# Chromosome associated protein G, isoform F (Cap-G), Drosophila melanogaster

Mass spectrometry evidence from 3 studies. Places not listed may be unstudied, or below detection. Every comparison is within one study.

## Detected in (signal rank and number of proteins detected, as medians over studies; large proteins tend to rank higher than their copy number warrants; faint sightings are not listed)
S2R+ cells | #1200 of 4200 (1 study)

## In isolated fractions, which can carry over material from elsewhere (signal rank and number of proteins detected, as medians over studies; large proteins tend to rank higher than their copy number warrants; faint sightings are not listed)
Kc167 cells, nucleus | #540 of 3600 (1 study)

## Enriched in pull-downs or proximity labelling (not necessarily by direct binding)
formaldehyde crosslinked vs non-crosslinked, in oligo-dT polyA+ RNA pull-downs from Drosophila S2 cells: 6.1× (n=3)